## PF3D7_1477300 Uncharacterized protein in Plasmodium falciparum [Q8IK62]

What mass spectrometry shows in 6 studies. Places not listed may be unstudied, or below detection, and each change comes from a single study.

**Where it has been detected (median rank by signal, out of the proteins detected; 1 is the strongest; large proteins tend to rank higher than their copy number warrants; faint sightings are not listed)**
- gametocytes  #72 of 4300 (1 study)
- asexual blood stage (Plasmodium falciparum with Homo sapiens)  #360 of 5900 (1 study)
- cultured cells  #760 of 3800 (2 studies, 560 to 960)
- stage V gametocytes  #910 of 2300 (1 study)
- cultured cells (Plasmodium falciparum with Homo sapiens)  #1200 of 2600 (1 study)

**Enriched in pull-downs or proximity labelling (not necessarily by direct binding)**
- probe 1591 pull-down vs DMSO control [probe pull-downs from saponin-freed Plasmodium falciparum 3D7 blood-stage parasites]: quantified only in probe 1591 (n=3)